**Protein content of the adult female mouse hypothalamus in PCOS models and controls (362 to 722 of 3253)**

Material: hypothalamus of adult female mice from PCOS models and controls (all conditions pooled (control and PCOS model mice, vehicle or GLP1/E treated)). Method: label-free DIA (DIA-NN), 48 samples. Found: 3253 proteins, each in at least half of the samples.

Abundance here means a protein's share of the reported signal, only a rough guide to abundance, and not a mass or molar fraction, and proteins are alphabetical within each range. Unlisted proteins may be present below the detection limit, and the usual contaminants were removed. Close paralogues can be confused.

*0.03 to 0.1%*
Aars1; Acaa2; Acadl; Acat2; Acly; Actr3; Add1; Adh5; Adk; Ahcy; Ak3; Ak4; Akap12; Aldh1l1; Aldh1l2/Aldh1l1; Aldh7a1; Ampd2; Anp32a; Ap2a1; Arhgap1; Arpc2; Arpc3.
Asns; Atp1a3; Atp6v1d; Atxn10; Bcas1; Bles03; Cab39; Cadps; Camk2d; Capza2; Cct6a; Cct7; Cdc37; Clic4; Clip2; Cnrip1; Cops2; Cops4; Cops7a; Coro1a; Coro1b; Coro1c.
Cryab; Cse1l; Cstb; Cttn; Cyrib; Dctn3; Dld; Dnajc6; Dync1h1; Dync1li1; Dynlrb1; Echs1; Eea1; Eif4a2/Eif4a1; Eloc; Enoph1; Ftl1; Fus; Gap43; Glod4; Glrx; Gmps.
Gpd1; Gstm5; Gsto1; Hadh; Hagh; Hars1; Hdgf; Hsph1; Idh2; Idh3g; Impact; Isyna1; Itpa; Kif5b; Kif5c; Lgalsl; Lypla1; Map4; Mapk3; Mapre2; Nap1l4; Napb.
Ncl; Nt5c; Nutf2; Oxct1; Oxr1; P4hb; Pacs1; Pacsin2; Pak2; Pc; Pcbp1; Pcbp2; Pdcd6ip; Pdha1; Pfdn2; Pfdn5; Pgd; Pgp; Phf24; Phyhip; Pitpna; Plpbp.
Pmm1; Ppm1a; Ppp3r1; Ppp5c; Prps1; Psma2; Psma4; Psma5; Psmb1; Psmb4; Psmc1; Ptges3; Ptpn11; Pycr3; Rab6a/Rab6b; Rap1a/Rap1b; Rnf14; Rnh1; Rpsa; Rtn1; Rtn3; Ruvbl1.
Sar1a/Sar1b; Selenbp1; Septin11; Serpinb1a; Set; Sgip1; Smap1; Snap91; Snx3; Sptbn1; Srsf2; Sv2b; Tbcb; Tcp1; Tiprl; Tmod2; Tnr; Trim2; Trim28; Tufm; Txndc17; Ube2i.
Ubxn2b; Ufm1; Ugp2; Vamp3/Vamp2; Vps29; Vps35; Wbp2; Yars1; Znf207.

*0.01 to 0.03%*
Abi1; Acadm; Acot1/Acot2; Actr2; Adissp; Akr7a2; Aldh9a1; Anxa7; Ap1b1/Ap2b1; Apoa4; Arf5.
Arpc5; Arpc5l; Asl; Atp1b2; Atp5f1d; Atp6v1g1; Blvra; Bphl; Bpnt1; Cacybp; Camk2g.
Camkv; Cap1; Cap2; Capn2; Cars1; Cct4; Cct5; Cdc42; Cops6; Cpe; Cpne6.
Crk; Crkl; Cryz; Csdc2; Cst3; Cyfip2; Cygb; Dars1; Dbnl; Dlg1; Dlg2.
Dync1li2; Eci1; Eif1ax; Eif3j1/Eif3j2; Eri3; Ermn; Ewsr1; Fabp7; Fam50a; Fdps; Fkbp3.
Fkbp4; Fubp1; G6pdx; Gad2; Gars1; Gclc; Gclm; Ggct; Gls; Gng2; Gphn.
Grb2; Gstz1; Hibadh; Hint2; Hk2/Hk1; Hmgb1; Hnrnpd; Hpcal1; Hspa2; Ivd; Khsrp.
Kiaa0513; Kif1a; Kif21a; Klc1; Klc2; Lap3; Lin7b/Lin7c/Lin7a; Lta4h; Lypla2; Mapre1; Mesd.
Mien1; Mthfd1; Myg1; Nans; Napa; Nars1; Ncald; Nckap1; Nebl; Necab1; Nfasc.
Nipsnap1; Nucks1; Nudt3; Oat; Ogt; Pabpc1; Paics; Pak3; Pals2; Pcbd1; Pcbp3/Pcbp1/Pcbp2.
Pcsk1n; Pdap1; Pde1a; Pea15; Pfkl; Pgls; Pgm2l1; Phyhipl; Pin1; Pls3; Pnpo.
Ppm1f; Ppp1ca/Ppp1cb/Ppp1cc; Ppp2r2a; Ppp2r5e; Prepl; Prkar2a; Prkar2b; Prpsap2; Psma6; Psmb6; Psmc2.
Psmc3; Psmd11; Psmd14; Psmd2; Psmd5; Psmd7; Psmd8; Psmd9; Psme1; Pygm; Pzp.
Qki; Rab14; Rab18; Rab1a; Rab1b; Rab3d; Rala; Rbbp4/Rbbp7; Rnf214; Rpl23a; Rpl26.
Rpl6; Rpl7a; Rpl9; Rplp2; Rps14; Rps19; Rps28; Rps8; Rtn4; Scamp1; Septin8.
Sfpq; Sh3bgrl; Sh3gl3; Slc6a11; Snap25; Snx2; Stk24; Strap; Sugt1; Sv2a; Syt1.
Tbca; Tollip; Tpd52; Tpm1; Tpm4; Trappc3; Trmt112; Tst; Txnl1; Txnrd1; Ube2k.
Ube3a; Ubqln2; Uchl3; Uso1; Vapa; Vapb; Vbp1; Vdac1; Vps26a; Vta1; Wasl.